Title: DTYMK, dTMP kinase, Macaca fascicularis

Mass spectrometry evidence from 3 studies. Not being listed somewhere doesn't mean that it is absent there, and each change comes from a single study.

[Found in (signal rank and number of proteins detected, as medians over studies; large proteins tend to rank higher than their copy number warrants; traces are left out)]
  sperm [rank 1000 of 1500 (1 study)]
  spinal cord [rank 2800 of 5200 (1 study)]
  cerebral cortex [rank 3300 of 5300 (1 study)]

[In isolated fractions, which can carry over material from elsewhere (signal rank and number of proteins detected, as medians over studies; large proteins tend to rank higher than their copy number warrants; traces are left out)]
  cerebral cortex, synaptosomes [rank 1600 of 7900 (1 study)]